FAR1 Fatty acyl-CoA reductase, Chlorocebus sabaeus [A0A0D9QXD1]

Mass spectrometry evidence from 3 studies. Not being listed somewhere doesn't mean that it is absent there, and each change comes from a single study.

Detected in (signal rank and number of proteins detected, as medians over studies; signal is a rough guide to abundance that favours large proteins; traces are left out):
* COS-7 cells; rank 3700 of 7900 (1 study)
* Vero E6 cells (Chlorocebus sabaeus with Severe acute respiratory syndrome coronavirus 2); rank 3400 of 5200 (2 studies, 2500 to 4200)
* Vero E6 cells; rank 3900 of 6100 (1 study)